Chlamydomonas reinhardtii CHLRE_02g093975v5 (1 of 1) PTHR23139:SF9 - SPLICING FACTOR U2AF 65 KDA SUBUNIT

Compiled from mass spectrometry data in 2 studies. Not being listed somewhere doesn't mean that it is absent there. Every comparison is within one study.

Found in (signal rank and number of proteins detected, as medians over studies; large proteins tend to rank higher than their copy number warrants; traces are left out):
- cultured cells: #6200 of 11000 (1 study)

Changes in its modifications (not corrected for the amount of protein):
- S1692 phosphorylation (CHLRE_02g093975v5): high light for 24 h vs normal light — Chlamydomonas reinhardtii cells grown photoautotrophically in TP medium (strains CC-124, CC-125 and CC-4375 IFT46::YFP) — 2.3-fold higher (n=12)
- S770 phosphorylation (CHLRE_02g093975v5): high light for 24 h vs normal light — Chlamydomonas reinhardtii cells grown photoautotrophically in TP medium (strains CC-124, CC-125 and CC-4375 IFT46::YFP) — 3.9-fold higher (n=12)